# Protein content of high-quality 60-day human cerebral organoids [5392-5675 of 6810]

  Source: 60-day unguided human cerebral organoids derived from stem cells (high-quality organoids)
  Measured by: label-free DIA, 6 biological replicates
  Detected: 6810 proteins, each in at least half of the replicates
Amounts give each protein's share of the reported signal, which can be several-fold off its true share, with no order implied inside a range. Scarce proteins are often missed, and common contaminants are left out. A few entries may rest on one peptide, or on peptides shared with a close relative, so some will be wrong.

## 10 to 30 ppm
  ABCA3 – Phospholipid-transporting ATPase ABCA3
  ABCB6 – ATP-binding cassette sub-family B member 6
  ABCD1 – ATP-binding cassette sub-family D member 1
  ACADS – Short-chain specific acyl-CoA dehydrogenase, mitochondrial
  ADGRG1 – Adhesion G-protein coupled receptor G1
  ADGRL1 – Adhesion G protein-coupled receptor L1
  ALDH1A1 – Aldehyde dehydrogenase 1A1
  ALG11 – GDP-Man:Man(3)GlcNAc(2)-PP-Dol alpha-1,2-mannosyltransferase
  ALG13 – UDP-N-acetylglucosamine transferase subunit ALG13
  ANKRD50 – Ankyrin repeat domain-containing protein 50
  ANOS1 – Anosmin-1
  ANTXR2 – Anthrax toxin receptor 2
  AP5M1 – AP-5 complex subunit mu-1
  APOOL – MICOS complex subunit MIC27
  AREL1 – Apoptosis-resistant E3 ubiquitin protein ligase 1
  ARL4C – ADP-ribosylation factor-like protein 4C
  ASAP1 – Arf-GAP with SH3 domain, ANK repeat and PH domain-containing protein 1
  ASB6 – Ankyrin repeat and SOCS box protein 6
  ASXL2 – Putative Polycomb group protein ASXL2
  ATG101 – Autophagy-related protein 101
  ATG4C – Cysteine protease ATG4C
  ATP2A3 – Sarcoplasmic/endoplasmic reticulum calcium ATPase 3
  ATP8A2 – Phospholipid-transporting ATPase IB
  BAZ1A – Bromodomain adjacent to zinc finger domain protein 1A
  BCAP29 – B-cell receptor-associated protein 29
  BID – BH3-interacting domain death agonist
  BNC1 – Zinc finger protein basonuclin-1
  BOD1 – Biorientation of chromosomes in cell division protein 1
  BOP1 – Ribosome biogenesis protein BOP1
  BORCS6 – BLOC-1-related complex subunit 6
  BPGM – Bisphosphoglycerate mutase
  BRWD3 – Bromodomain and WD repeat-containing protein 3
  C3orf38 – Uncharacterized protein C3orf38
  CA8 – Carbonic anhydrase-related protein
  CALCOCO2 – Calcium-binding and coiled-coil domain-containing protein 2
  CBLB – E3 ubiquitin-protein ligase CBL-B
  CCDC117 – Coiled-coil domain-containing protein 117
  CCDC32 – Coiled-coil domain-containing protein 32
  CCZ1B – Vacuolar fusion protein CCZ1 homolog B
  CDH13 – Cadherin-13
  CDK17 – Cyclin-dependent kinase 17
  CENPC – Centromere protein C
  CENPF – Centromere protein F
  CENPH – Centromere protein H
  CENPQ – Centromere protein Q
  CEP350 – Centrosome-associated protein 350
  CHEK1 – Serine/threonine-protein kinase Chk1
  CHGB – Secretogranin-1
  CLCN7 – H(+)/Cl(-) exchange transporter 7
  CNNM3 – Metal transporter CNNM3
  CNTN3 – Contactin-3
  CNTNAP2 – Contactin-associated protein-like 2
  COL6A3 – Collagen alpha-3(VI) chain
  COMMD5 – COMM domain-containing protein 5
  COMMD7 – COMM domain-containing protein 7
  COX15 – Heme A synthase COX15
  CPXM1 – Probable carboxypeptidase X1
  CSPG4 – Chondroitin sulfate proteoglycan 4
  CTSH – Pro-cathepsin H
  CWF19L2 – CWF19-like protein 2
  CYBC1 – Cytochrome b-245 chaperone 1
  DCAF11 – DDB1- and CUL4-associated factor 11
  DCAF16 – DDB1- and CUL4-associated factor 16
  DENND2A – DENN domain-containing protein 2A
  DENND5B – DENN domain-containing protein 5B
  DGKE – Diacylglycerol kinase epsilon
  DHRSX – Polyprenol dehydrogenase
  DNAJC1 – DnaJ homolog subfamily C member 1
  DNAL4 – Dynein axonemal light chain 4
  DPH6 – Diphthine--ammonia ligase
  DSN1 – Kinetochore-associated protein DSN1 homolog
  DTNB – Dystrobrevin beta
  DUS3L – tRNA-dihydrouridine(47) synthase [NAD(P)(+)]-like
  DUSP22 – Dual specificity protein phosphatase 22
  EDIL3 – EGF-like repeat and discoidin I-like domain-containing protein 3
  EFCAB7 – EF-hand calcium-binding domain-containing protein 7
  EIF4E3 – Eukaryotic translation initiation factor 4E type 3
  ENGASE – Cytosolic endo-beta-N-acetylglucosaminidase
  ENPP1 – Ectonucleotide pyrophosphatase/phosphodiesterase family member 1
  ERCC5 – DNA excision repair protein ERCC-5
  ERF – ETS domain-containing transcription factor ERF
  ERI1 – 3'-5' exoribonuclease 1
  ESS2 – Splicing factor ESS-2 homolog
  EXTL2 – Exostosin-like 2
  FAHD2B – Oxaloacetate tautomerase FAHD2B, mitochondrial
  FAM114A1 – Protein NOXP20
  FAM210B – Protein FAM210B, mitochondrial
  FAM241B – Protein FAM241B
  FANCD2 – Fanconi anemia group D2 protein
  FAR1 – Fatty acyl-CoA reductase 1
  FARP2 – FERM, ARHGEF and pleckstrin domain-containing protein 2
  FASTKD5 – FAST kinase domain-containing protein 5, mitochondrial
  FAT1 – Protocadherin Fat 1
  FBXO30 – F-box only protein 30
  FHIP2A – FHF complex subunit HOOK interacting protein 2A
  FHOD1 – FH1/FH2 domain-containing protein 1
  GALNT5 – Polypeptide N-acetylgalactosaminyltransferase 5
  GATM – Glycine amidinotransferase, mitochondrial
  GCFC2 – Intron Large complex component GCFC2
  GDE1 – Glycerophosphodiester phosphodiesterase 1
  GLE1 – mRNA export factor GLE1
  GMPR – GMP reductase 1
  GPBP1 – Vasculin
  GRAMD1A – Protein Aster-A
  GRAMD1B – Protein Aster-B
  GRAMD4 – GRAM domain-containing protein 4
  GSE1 – Genetic suppressor element 1
  GTF2H4 – General transcription factor IIH subunit 4
  GTPBP10 – GTP-binding protein 10
  HAUS4 – HAUS augmin-like complex subunit 4
  HDAC4 – Histone deacetylase 4
  HELZ – Probable helicase with zinc finger domain
  HMG20A – High mobility group protein 20A
  HNMT – Histamine N-methyltransferase
  HOOK1 – Protein Hook homolog 1
  HSD17B11 – Estradiol 17-beta-dehydrogenase 11
  ICA1L – Islet cell autoantigen 1-like protein
  IFT22 – Intraflagellar transport protein 22 homolog
  IFT57 – Intraflagellar transport protein 57 homolog
  IMPDH1 – Inosine-5'-monophosphate dehydrogenase 1
  INPP5F – Phosphatidylinositide phosphatase SAC2
  ITGA3 – Integrin alpha-3
  ITGA5 – Integrin alpha-5
  ITPKB – Inositol-trisphosphate 3-kinase B
  KANSL3 – KAT8 regulatory NSL complex subunit 3
  KCTD2 – BTB/POZ domain-containing protein KCTD2
  KDM5A – Lysine-specific demethylase 5A
  KHDC4 – KH homology domain-containing protein 4
  KIAA1217 – Sickle tail protein homolog
  KIAA1549 – UPF0606 protein KIAA1549
  KLHL42 – Kelch-like protein 42
  KLHL9 – Kelch-like protein 9
  KMT2B – Histone-lysine N-methyltransferase 2B
  KMT2D – Histone-lysine N-methyltransferase 2D
  LAMA5 – Laminin subunit alpha-5
  LDLR – Low-density lipoprotein receptor
  LGALS3 – Galectin-3
  LHX5 – LIM/homeobox protein Lhx5
  LIMA1 – LIM domain and actin-binding protein 1
  LIMD1 – LIM domain-containing protein 1
  LIMK2 – LIM domain kinase 2
  LIX1L – LIX1-like protein
  LMOD1 – Leiomodin-1
  LPCAT2 – Lysophosphatidylcholine acyltransferase 2
  LRP8 – Low-density lipoprotein receptor-related protein 8
  LRRC1 – Leucine-rich repeat-containing protein 1
  LTN1 – E3 ubiquitin-protein ligase listerin
  MARS2 – Methionine--tRNA ligase, mitochondrial
  MCRS1 – Microspherule protein 1
  MED8 – Mediator of RNA polymerase II transcription subunit 8
  METRN – Meteorin
  MFSD10 – Major facilitator superfamily domain-containing protein 10
  MIER1 – Mesoderm induction early response protein 1
  MIOS – GATOR2 complex protein MIOS
  MNAT1 – CDK-activating kinase assembly factor MAT1
  MON1B – Vacuolar fusion protein MON1 homolog B
  MROH1 – Maestro heat-like repeat-containing protein family member 1
  MSANTD4 – Myb/SANT-like DNA-binding domain-containing protein 4
  MT-ND3 – NADH-ubiquinone oxidoreductase chain 3
  MTCL2 – Microtubule cross-linking factor 2
  MTM1 – Myotubularin
  MYO10 – Unconventional myosin-X
  NAA16 – N-alpha-acetyltransferase 16, NatA auxiliary subunit
  NCAM2 – Neural cell adhesion molecule 2
  NCAPD3 – Condensin-2 complex subunit D3
  NDUFS6 – NADH dehydrogenase [ubiquinone] iron-sulfur protein 6, mitochondrial
  NOP14 – Nucleolar protein 14
  NSMAF – Protein FAN
  NSUN5 – 28S rRNA (cytosine-C(5))-methyltransferase
  NTHL1 – Endonuclease III-like protein 1
  NUF2 – Kinetochore protein Nuf2
  NUMB – Protein numb homolog
  ODF2 – Outer dense fiber protein 2
  OTUD5 – OTU domain-containing protein 5
  OXA1L – Mitochondrial inner membrane protein OXA1L
  PALD1 – Paladin
  PALM2AKAP2 – PALM2-AKAP2 fusion protein
  PANK1 – Pantothenate kinase 1
  PANX1 – Pannexin-1
  PAXIP1 – PAX-interacting protein 1
  PDCL – Phosducin-like protein
  PDE5A – cGMP-specific 3',5'-cyclic phosphodiesterase
  PDGFRB – Platelet-derived growth factor receptor beta
  PEX3 – Peroxisomal biogenesis factor 3
  PHF8 – Histone lysine demethylase PHF8
  PHYHIPL – Phytanoyl-CoA hydroxylase-interacting protein-like
  PLP1 – Myelin proteolipid protein
  POLA2 – DNA polymerase alpha subunit B
  POLE – DNA polymerase epsilon catalytic subunit A
  POLI – DNA polymerase iota
  POLR2L – DNA-directed RNA polymerases I, II, and III subunit RPABC5
  POLR2M – DNA-directed RNA polymerase II subunit GRINL1A, isoforms 4/5
  POU3F4 – POU domain, class 3, transcription factor 4
  PPAN – Suppressor of SWI4 1 homolog
  PPIC – Peptidyl-prolyl cis-trans isomerase C
  PPP2R2D – Serine/threonine-protein phosphatase 2A 55 kDa regulatory subunit B delta isoform
  PRKCE – Protein kinase C epsilon type
  PRKCG – Protein kinase C gamma type
  PRKRIP1 – PRKR-interacting protein 1
  PRPF18 – Pre-mRNA-splicing factor 18
  PRPF40B – Pre-mRNA-processing factor 40 homolog B
  PRPH – Peripherin
  PRRX1 – Paired mesoderm homeobox protein 1
  PSD3 – PH and SEC7 domain-containing protein 3
  PSMG4 – Proteasome assembly chaperone 4
  PTPN13 – Tyrosine-protein phosphatase non-receptor type 13
  PTPRJ – Receptor-type tyrosine-protein phosphatase eta
  PTPRO – Receptor-type tyrosine-protein phosphatase O
  PXMP2 – Peroxisomal membrane protein 2
  PYROXD2 – Pyridine nucleotide-disulfide oxidoreductase domain-containing protein 2
  R3HDM1 – R3H domain-containing protein 1
  RABEPK – Rab9 effector protein with kelch motifs
  RALGAPA2 – Ral GTPase-activating protein subunit alpha-2
  RASA3 – Ras GTPase-activating protein 3
  RBBP9 – Serine hydrolase RBBP9
  RBM45 – RNA-binding protein 45
  RBPMS – RNA-binding protein with multiple splicing
  RBPMS2 – RNA-binding protein with multiple splicing 2
  RDH10 – Retinol dehydrogenase 10
  REEP6 – Receptor expression-enhancing protein 6
  RETREG2 – Reticulophagy regulator 2
  RIMBP2 – RIMS-binding protein 2
  RNF25 – E3 ubiquitin-protein ligase RNF25
  RSBN1L – Lysine-specific demethylase RSBN1L
  S100B – Protein S100-B
  SANBR – SANT and BTB domain regulator of class switch recombination
  SCUBE3 – Signal peptide, CUB and EGF-like domain-containing protein 3
  SDE2 – Splicing regulator SDE2
  SENP7 – Sentrin-specific protease 7
  SERPINB8 – Serpin B8
  SETDB1 – Histone-lysine N-methyltransferase SETDB1
  SFSWAP – Splicing factor, suppressor of white-apricot homolog
  SIL1 – Nucleotide exchange factor SIL1
  SIRT6 – NAD-dependent protein deacylase sirtuin-6
  SLAIN2 – SLAIN motif-containing protein 2
  SLC16A10 – Monocarboxylate transporter 10
  SLC25A40 – Mitochondrial glutathione transporter SLC25A40
  SMARCA2 – SWI/SNF-related matrix-associated actin-dependent regulator of chromatin subfamily A member 2
  SMC5 – Structural maintenance of chromosomes protein 5
  SMCR8 – Guanine nucleotide exchange protein SMCR8
  SMG6 – Telomerase-binding protein EST1A
  SMOC1 – SPARC-related modular calcium-binding protein 1
  SMPD3 – Sphingomyelin phosphodiesterase 3
  SOX11 – Transcription factor SOX-11
  SPG11 – Spatacsin
  SSBP4 – Single-stranded DNA-binding protein 4
  STARD3NL – STARD3 N-terminal-like protein
  STIM2 – Stromal interaction molecule 2
  STRADA – STE20-related kinase adapter protein alpha
  STX10 – Syntaxin-10
  SUPT3H – Transcription initiation protein SPT3 homolog
  SYPL1 – Synaptophysin-like protein 1
  SYT2 – Synaptotagmin-2
  TAF8 – Transcription initiation factor TFIID subunit 8
  TECPR2 – Tectonin beta-propeller repeat-containing protein 2
  TH – Tyrosine 3-monooxygenase
  TIMP2 – Metalloproteinase inhibitor 2
  TMA16 – Translation machinery-associated protein 16
  TMEM126A – Transmembrane protein 126A
  TMEM179B – Transmembrane protein 179B
  TOMM40L – Mitochondrial import receptor subunit TOM40B
  TOR1AIP2 – Torsin-1A-interacting protein 2
  TPGS1 – Tubulin polyglutamylase complex subunit 1
  TPST1 – Protein-tyrosine sulfotransferase 1
  TRIM3 – Tripartite motif-containing protein 3
  TRIM32 – E3 ubiquitin-protein ligase TRIM32
  TRIM5 – Tripartite motif-containing protein 5
  TRIM56 – E3 ubiquitin-protein ligase TRIM56
  TRIM71 – E3 ubiquitin-protein ligase TRIM71
  TSEN2 – tRNA-splicing endonuclease subunit Sen2
  TSPAN15 – Tetraspanin-15
  TTC21B – Tetratricopeptide repeat protein 21B
  TXNDC15 – Thioredoxin domain-containing protein 15
  USP40 – Ubiquitin carboxyl-terminal hydrolase 40
  VMA22 – Vacuolar ATPase assembly protein VMA22
  WASF2 – Actin-binding protein WASF2
  WNT2B – Protein Wnt-2b
  ZEB2 – Zinc finger E-box-binding homeobox 2
  ZER1 – Protein zer-1 homolog
  ZFPL1 – Zinc finger protein-like 1
  ZFYVE9 – Zinc finger FYVE domain-containing protein 9
  ZNF281 – Zinc finger protein 281
  ZNF711 – Zinc finger protein 711
  ZNF787 – Zinc finger protein 787